Title: Rpl27a, Large ribosomal subunit protein uL15, Cricetulus griseus [G3I3W6]

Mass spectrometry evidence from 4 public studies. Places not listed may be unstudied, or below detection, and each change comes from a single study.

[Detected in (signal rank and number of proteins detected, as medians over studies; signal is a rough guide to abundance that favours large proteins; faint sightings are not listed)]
• CHO-K1 cells [#360 of 3700 (4 studies, 65 to 1100)]
• CHO-K1GS cells [#460 of 4700 (1 study)]

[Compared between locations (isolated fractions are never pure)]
• small extracellular vesicles vs microvesicles, late death phase, in Cricetulus griseus CHO-K1 cells: quantified only in MV late death (n=2)